Protein abundance in human DLD-1 colorectal cancer cells after 30 min of DMSO (rows 1–229 of 8941)

DLD-1 is a human colorectal adenocarcinoma cell line. These cells received the DMSO vehicle for 30 minutes as the control in a study of the USP9X deubiquitinase inhibitor WEHI-092. The whole-cell proteome was measured by label-free data-independent mass spectrometry.

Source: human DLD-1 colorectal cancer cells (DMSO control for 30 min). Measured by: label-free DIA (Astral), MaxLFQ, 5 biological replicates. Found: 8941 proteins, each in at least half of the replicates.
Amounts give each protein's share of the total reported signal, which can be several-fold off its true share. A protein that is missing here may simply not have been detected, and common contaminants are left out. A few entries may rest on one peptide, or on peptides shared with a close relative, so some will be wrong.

Actin, cytoplasmic 1 (ACTB) [P60709]: 28000 ppm; Histone H2B type 2-F (H2BC18/H2BC9/H2BC12/…) [Q5QNW6]: 27000 ppm; Heat shock protein HSP 90-alpha (HSP90AA1) [P07900]: 13000 ppm; Glyceraldehyde-3-phosphate dehydrogenase (GAPDH) [P04406]: 11000 ppm; Thioredoxin (TXN) [P10599]: 8800 ppm; Tubulin beta-6 chain (TUBB6) [Q9BUF5]: 8300 ppm; Histone H2B type 1-A (H2BC1) [Q96A08]: 7800 ppm; Alpha-enolase (ENO1) [P06733]: 6800 ppm; Pyruvate kinase PKM (PKM) [P14618]: 6500 ppm; Histone H4 (H4C1) [P62805]: 6500 ppm; Peptidyl-prolyl cis-trans isomerase A (PPIA) [P62937]: 6100 ppm; 14-3-3 protein epsilon (YWHAE) [P62258]: 5800 ppm; Tubulin beta chain (TUBB) [P07437]: 5800 ppm; Tubulin beta-4B chain (TUBB4B) [P68371]: 5800 ppm; Tubulin beta-3 chain (TUBB3) [Q13509]: 5600 ppm; Heat shock protein HSP 90-beta (HSP90AB1) [P08238]: 5100 ppm; Peroxiredoxin-1 (PRDX1) [Q06830]: 5100 ppm; Tubulin alpha-1C chain (TUBA1C) [Q9BQE3]: 5000 ppm; Endoplasmin (HSP90B1) [P14625]: 4700 ppm; Tubulin alpha-4A chain (TUBA4A) [P68366]: 4700 ppm; Keratin, type II cytoskeletal 8 (KRT8) [P05787]: 4600 ppm; Heat shock cognate 71 kDa protein (HSPA8) [P11142]: 4600 ppm; Protein SET (SET) [Q01105]: 4600 ppm; Keratin, type I cytoskeletal 18 (KRT18) [P05783]: 4500 ppm; Profilin-1 (PFN1) [P07737]: 4300 ppm; Heat shock protein beta-1 (HSPB1) [P04792]: 4100 ppm; Annexin A2 (ANXA2) [P07355]: 4100 ppm.
Macrophage migration inhibitory factor (MIF) [P14174]: 4100 ppm; Histone H2A type 1 (H2AC11/H2AC7/H2AC12/…) [P0C0S8]: 4000 ppm; Cofilin-1 (CFL1) [P23528]: 4000 ppm; Endoplasmic reticulum chaperone BiP (HSPA5) [P11021]: 3900 ppm; Protein disulfide-isomerase A3 (PDIA3) [P30101]: 3900 ppm; L-lactate dehydrogenase B chain (LDHB) [P07195]: 3800 ppm; Histone H2B type 3-B (H2BC26) [Q8N257]: 3800 ppm; Glutathione S-transferase P (GSTP1) [P09211]: 3600 ppm; Histone H1.2 (H1-2) [P16403]: 3400 ppm; Eukaryotic translation initiation factor 5A-1 (EIF5A) [P63241]: 3200 ppm; Malate dehydrogenase, mitochondrial (MDH2) [P40926]: 3200 ppm; Nucleophosmin (NPM1) [P06748]: 3200 ppm; Large ribosomal subunit protein P2 (RPLP2) [P05387]: 3100 ppm; Fructose-bisphosphate aldolase A (ALDOA) [P04075]: 3000 ppm; Triosephosphate isomerase (TPI1) [P60174]: 2900 ppm; Heterogeneous nuclear ribonucleoproteins A2/B1 (HNRNPA2B1) [P22626]: 2900 ppm; 14-3-3 protein zeta/delta (YWHAZ) [P63104]: 2900 ppm; 60 kDa heat shock protein, mitochondrial (HSPD1) [P10809]: 2800 ppm; Nucleolin (NCL) [P19338]: 2700 ppm; Large ribosomal subunit protein P1 (RPLP1) [P05386]: 2600 ppm; Putative heat shock protein HSP 90-beta 2 (HSP90AB2P) [Q58FF8]: 2500 ppm; L-lactate dehydrogenase A chain (LDHA) [P00338]: 2400 ppm; Small ribosomal subunit protein eS12 (RPS12) [P25398]: 2400 ppm; Heterogeneous nuclear ribonucleoprotein A1 (HNRNPA1) [P09651]: 2400 ppm; GTP-binding nuclear protein Ran (RAN) [P62826]: 2400 ppm; Heterogeneous nuclear ribonucleoprotein K (HNRNPK) [P61978]: 2400 ppm; Elongation factor 2 (EEF2) [P13639]: 2400 ppm.
Nucleoside diphosphate kinase A (NME1) [P15531]: 2300 ppm; High mobility group protein B1 (HMGB1) [P09429]: 2300 ppm; Calnexin (CANX) [P27824]: 2300 ppm; ATP synthase F(1) complex subunit beta, mitochondrial (ATP5F1B) [P06576]: 2300 ppm; Histone H2AX (H2AX) [P16104]: 2200 ppm; Alpha-actinin-4 (ACTN4) [O43707]: 2200 ppm; Peptidyl-prolyl cis-trans isomerase B (PPIB) [P23284]: 2100 ppm; Nucleoside diphosphate kinase B (NME2) [P22392]: 2100 ppm; Prostaglandin E synthase 3 (PTGES3) [Q15185]: 2100 ppm; Keratin, type I cytoskeletal 19 (KRT19) [P08727]: 2100 ppm; Large ribosomal subunit protein uL30 (RPL7) [P18124]: 2100 ppm; Small ribosomal subunit protein eS1 (RPS3A) [P61247]: 1900 ppm; Protein S100-A11 (S100A11) [P31949]: 1900 ppm; Heterogeneous nuclear ribonucleoprotein U (HNRNPU) [Q00839]: 1900 ppm; Ubiquitin-ribosomal protein eS31 fusion protein (RPS27A) [P62979]: 1900 ppm; Eukaryotic initiation factor 4A-I (EIF4A1) [P60842]: 1800 ppm; Peroxiredoxin-6 (PRDX6) [P30041]: 1800 ppm; Complement component 1 Q subcomponent-binding protein, mitochondrial (C1QBP) [Q07021]: 1800 ppm; Calreticulin (CALR) [P27797]: 1800 ppm; Protein S100-A10 (S100A10) [P60903]: 1800 ppm; Calmodulin-1 (CALM1/CALM2/CALM3) [P0DP23]: 1800 ppm; Phosphatidylethanolamine-binding protein 1 (PEBP1) [P30086]: 1700 ppm; Elongation factor 1-beta (EEF1B2) [P24534]: 1700 ppm; Small ribosomal subunit protein uS15 (RPS13) [P62277]: 1700 ppm; Heterogeneous nuclear ribonucleoprotein H (HNRNPH1) [P31943]: 1700 ppm; Large ribosomal subunit protein uL18 (RPL5) [P46777]: 1700 ppm; Protein disulfide-isomerase A6 (PDIA6) [Q15084]: 1700 ppm.
Phosphoglycerate kinase 1 (PGK1) [P00558]: 1600 ppm; Polypyrimidine tract-binding protein 1 (PTBP1) [P26599]: 1600 ppm; Phosphoglycerate mutase 1 (PGAM1) [P18669]: 1600 ppm; 14-3-3 protein sigma (SFN) [P31947]: 1600 ppm; Transketolase (TKT) [P29401]: 1600 ppm; Protein disulfide-isomerase (P4HB) [P07237]: 1500 ppm; Stress-70 protein, mitochondrial (HSPA9) [P38646]: 1500 ppm; ADP/ATP translocase 3 (SLC25A6) [P12236]: 1500 ppm; Myosin light polypeptide 6 (MYL6) [P60660]: 1500 ppm; High mobility group protein B2 (HMGB2) [P26583]: 1500 ppm; Fatty acid-binding protein 5 (FABP5) [Q01469]: 1500 ppm; Heterogeneous nuclear ribonucleoproteins C1/C2 (HNRNPC) [P07910]: 1500 ppm; Heterogeneous nuclear ribonucleoprotein Q (SYNCRIP) [O60506]: 1500 ppm; Acidic leucine-rich nuclear phosphoprotein 32 family member A (ANP32A) [P39687]: 1500 ppm; Small ribosomal subunit protein uS10 (RPS20) [P60866]: 1500 ppm; Heterogeneous nuclear ribonucleoprotein D-like (HNRNPDL) [O14979]: 1400 ppm; Small ubiquitin-related modifier 3 (SUMO3) [P55854]: 1400 ppm; Barrier-to-autointegration factor (BANF1) [O75531]: 1400 ppm; Heterogeneous nuclear ribonucleoprotein D0 (HNRNPD) [Q14103]: 1400 ppm; Large ribosomal subunit protein uL15 (RPL27A) [P46776]: 1400 ppm; Large ribosomal subunit protein eL15 (RPL15) [P61313]: 1400 ppm; Ezrin (EZR) [P15311]: 1400 ppm; Small ribosomal subunit protein eS8 (RPS8) [P62241]: 1300 ppm; Protein S100-A6 (S100A6) [P06703]: 1300 ppm; ATP synthase F(1) complex subunit alpha, mitochondrial (ATP5F1A) [P25705]: 1300 ppm; Neuroblast differentiation-associated protein AHNAK (AHNAK) [Q09666]: 1300 ppm; Small ribosomal subunit protein uS13 (RPS18) [P62269]: 1300 ppm.
Heat shock 70 kDa protein 1-like (HSPA1L) [P34931]: 1300 ppm; Acidic leucine-rich nuclear phosphoprotein 32 family member B (ANP32B) [Q92688]: 1300 ppm; Large ribosomal subunit protein uL24 (RPL26) [P61254]: 1200 ppm; Small ribosomal subunit protein uS2 (RPSA) [P08865]: 1200 ppm; Parkinson disease protein 7 (PARK7) [Q99497]: 1200 ppm; Translationally-controlled tumor protein (TPT1) [P13693]: 1200 ppm; TATA-binding protein-associated factor 2N (TAF15) [Q92804]: 1200 ppm; T-complex protein 1 subunit gamma (CCT3) [P49368]: 1200 ppm; Nucleosome assembly protein 1-like 1 (NAP1L1) [P55209]: 1200 ppm; Acyl-CoA-binding protein (DBI) [P07108]: 1200 ppm; Small ribosomal subunit protein eS17 (RPS17) [P08708]: 1200 ppm; Elongation factor 1-gamma (EEF1G) [P26641]: 1200 ppm; Large ribosomal subunit protein eL14 (RPL14) [P50914]: 1200 ppm; Serine/arginine-rich splicing factor 3 (SRSF3) [P84103]: 1200 ppm; Elongation factor 1-delta (EEF1D) [P29692]: 1200 ppm; Small ribosomal subunit protein eS19 (RPS19) [P39019]: 1200 ppm; Eukaryotic initiation factor 4A-III (EIF4A3) [P38919]: 1200 ppm; Tubulin alpha-8 chain (TUBA8) [Q9NY65]: 1200 ppm; Tropomyosin alpha-4 chain (TPM4) [P67936]: 1100 ppm; X-ray repair cross-complementing protein 6 (XRCC6) [P12956]: 1100 ppm; Small ribosomal subunit protein uS7 (RPS5) [P46782]: 1100 ppm; 10 kDa heat shock protein, mitochondrial (HSPE1) [P61604]: 1100 ppm; Adenosine 5'-monophosphoramidase HINT1 (HINT1) [P49773]: 1100 ppm; Large ribosomal subunit protein eL8 (RPL7A) [P62424]: 1100 ppm; Galectin-3 (LGALS3) [P17931]: 1100 ppm; Large ribosomal subunit protein uL11 (RPL12) [P30050]: 1100 ppm; Heat shock 70 kDa protein 1A (HSPA1A/HSPA1B) [P0DMV8]: 1100 ppm.
Small ribosomal subunit protein uS4 (RPS9) [P46781]: 1100 ppm; Heterogeneous nuclear ribonucleoprotein A3 (HNRNPA3) [P51991]: 1100 ppm; Inorganic pyrophosphatase (PPA1) [Q15181]: 1100 ppm; 14-3-3 protein beta/alpha (YWHAB) [P31946]: 1100 ppm; Ran-specific GTPase-activating protein (RANBP1) [P43487]: 1100 ppm; Small ribosomal subunit protein RACK1 (RACK1) [P63244]: 1100 ppm; Small ribosomal subunit protein eS25 (RPS25) [P62851]: 1100 ppm; Large ribosomal subunit protein uL3 (RPL3) [P39023]: 1100 ppm; Transitional endoplasmic reticulum ATPase (VCP) [P55072]: 1000 ppm; 14-3-3 protein theta (YWHAQ) [P27348]: 1000 ppm; RNA-binding protein FUS (FUS) [P35637]: 1000 ppm; Small ribosomal subunit protein uS5 (RPS2) [P15880]: 1000 ppm; Large ribosomal subunit protein eL31 (RPL31) [P62899]: 1000 ppm; Large ribosomal subunit protein uL1 (RPL10A) [P62906]: 1000 ppm; Proteasome subunit alpha type-5 (PSMA5) [P28066]: 1000 ppm; Y-box-binding protein 1 (YBX1) [P67809]: 1000 ppm; Large ribosomal subunit protein eL6 (RPL6) [Q02878]: 1000 ppm; Small ribosomal subunit protein eS7 (RPS7) [P62081]: 1000 ppm; Serine/arginine-rich splicing factor 7 (SRSF7) [Q16629]: 1000 ppm; Heterogeneous nuclear ribonucleoprotein A/B (HNRNPAB) [Q99729]: 1000 ppm; Glucose-6-phosphate isomerase (GPI) [P06744]: 990 ppm; Proteasome subunit alpha type-2 (PSMA2) [P25787]: 990 ppm; Heat shock 70 kDa protein 6 (HSPA6) [P17066]: 990 ppm; Large ribosomal subunit protein uL22 (RPL17) [P18621]: 990 ppm; SERPINE1 mRNA-binding protein 1 (SERBP1) [Q8NC51]: 980 ppm; Large ribosomal subunit protein eL18 (RPL18) [Q07020]: 970 ppm; Myosin regulatory light chain 12A (MYL12A) [P19105]: 970 ppm.
NAD(P)H dehydrogenase [quinone] 1 (NQO1) [P15559]: 970 ppm; Proliferation-associated protein 2G4 (PA2G4) [Q9UQ80]: 970 ppm; Polyadenylate-binding protein 4 (PABPC4) [Q13310]: 970 ppm; T-complex protein 1 subunit beta (CCT2) [P78371]: 960 ppm; Large ribosomal subunit protein uL5 (RPL11) [P62913]: 960 ppm; Importin subunit beta-1 (KPNB1) [Q14974]: 960 ppm; Large ribosomal subunit protein uL23 (RPL23A) [P62750]: 950 ppm; Glucose-6-phosphate 1-dehydrogenase (G6PD) [P11413]: 950 ppm; Spliceosome RNA helicase DDX39B (DDX39B) [Q13838]: 950 ppm; Clathrin heavy chain 1 (CLTC) [Q00610]: 940 ppm; Small ribosomal subunit protein eS27 (RPS27) [P42677]: 940 ppm; Core histone macro-H2A.1 (MACROH2A1) [O75367]: 940 ppm; Heterogeneous nuclear ribonucleoprotein L (HNRNPL) [P14866]: 930 ppm; Annexin A1 (ANXA1) [P04083]: 930 ppm; Poly(rC)-binding protein 1 (PCBP1) [Q15365]: 930 ppm; D-3-phosphoglycerate dehydrogenase (PHGDH) [O43175]: 930 ppm; Neutral alpha-glucosidase AB (GANAB) [Q14697]: 920 ppm; Large ribosomal subunit protein eL13 (RPL13) [P26373]: 920 ppm; Malate dehydrogenase, cytoplasmic (MDH1) [P40925]: 910 ppm; Fatty acid synthase (FASN) [P49327]: 910 ppm; Myosin light chain 6B (MYL6B) [P14649]: 910 ppm; Heterogeneous nuclear ribonucleoprotein M (HNRNPM) [P52272]: 910 ppm; Large ribosomal subunit protein uL2 (RPL8) [P62917]: 910 ppm; Thioredoxin-dependent peroxide reductase, mitochondrial (PRDX3) [P30048]: 900 ppm; Small ribosomal subunit protein eS6 (RPS6) [P62753]: 900 ppm; Large ribosomal subunit protein eL24 (RPL24) [P83731]: 900 ppm; Peroxiredoxin-2 (PRDX2) [P32119]: 890 ppm.
Proliferating cell nuclear antigen (PCNA) [P12004]: 890 ppm; Serpin H1 (SERPINH1) [P50454]: 890 ppm; Thioredoxin domain-containing protein 5 (TXNDC5) [Q8NBS9]: 880 ppm; Large ribosomal subunit protein eL19 (RPL19) [P84098]: 870 ppm; T-complex protein 1 subunit delta (CCT4) [P50991]: 870 ppm; ADP-ribosylation factor 1 (ARF1) [P84077]: 870 ppm; Small ribosomal subunit protein eS4, X isoform (RPS4X) [P62701]: 860 ppm; Small ribosomal subunit protein uS3 (RPS3) [P23396]: 860 ppm; Large ribosomal subunit protein uL10 (RPLP0) [P05388]: 860 ppm; T-complex protein 1 subunit zeta (CCT6A) [P40227]: 860 ppm; Ras-related protein Rab-15 (RAB15) [P59190]: 850 ppm; Heterogeneous nuclear ribonucleoprotein F (HNRNPF) [P52597]: 850 ppm; Isocitrate dehydrogenase [NADP] cytoplasmic (IDH1) [O75874]: 850 ppm; Superoxide dismutase [Cu-Zn] (SOD1) [P00441]: 840 ppm; Small ribosomal subunit protein eS28 (RPS28) [P62857]: 840 ppm; Heterogeneous nuclear ribonucleoprotein R (HNRNPR) [O43390]: 840 ppm; Protein disulfide-isomerase A4 (PDIA4) [P13667]: 840 ppm; Serine/threonine-protein phosphatase 2A 65 kDa regulatory subunit A alpha isoform (PPP2R1A) [P30153]: 840 ppm; Transaldolase (TALDO1) [P37837]: 840 ppm; T-complex protein 1 subunit epsilon (CCT5) [P48643]: 830 ppm; Myosin-9 (MYH9) [P35579]: 830 ppm; Peroxiredoxin-5, mitochondrial (PRDX5) [P30044]: 830 ppm; Vimentin (VIM) [P08670]: 830 ppm; Large ribosomal subunit protein eL32 (RPL32) [P62910]: 830 ppm; Small ribosomal subunit protein eS21 (RPS21) [P63220]: 830 ppm; Amino acid transporter heavy chain SLC3A2 (SLC3A2) [P08195]: 820 ppm; Large ribosomal subunit protein eL21 (RPL21) [P46778]: 820 ppm.
Acetyl-CoA acetyltransferase, cytosolic (ACAT2) [Q9BWD1]: 820 ppm; Large ribosomal subunit protein uL6 (RPL9) [P32969]: 810 ppm; Annexin A5 (ANXA5) [P08758]: 810 ppm; Serine/arginine-rich splicing factor 4 (SRSF4) [Q08170]: 810 ppm; Nucleosome assembly protein 1-like 4 (NAP1L4) [Q99733]: 800 ppm; Cystatin-B (CSTB) [P04080]: 800 ppm; KH domain-containing, RNA-binding, signal transduction-associated protein 1 (KHDRBS1) [Q07666]: 800 ppm; Chloride intracellular channel protein 1 (CLIC1) [O00299]: 780 ppm; Proteasome subunit alpha type-7 (PSMA7) [O14818]: 780 ppm; Matrin-3 (MATR3) [P43243]: 780 ppm; Proteasome subunit alpha type-6 (PSMA6) [P60900]: 770 ppm; Stress-induced-phosphoprotein 1 (STIP1) [P31948]: 770 ppm; Large ribosomal subunit protein uL16 (RPL10) [P27635]: 770 ppm.

Cytoskeletal actin and tubulins, histones, glycolytic enzymes and chaperones lead the list, as expected for a cultured cell line. The simple-epithelial keratins KRT8 and KRT18 rank among the most abundant proteins, consistent with the cells' intestinal epithelial origin.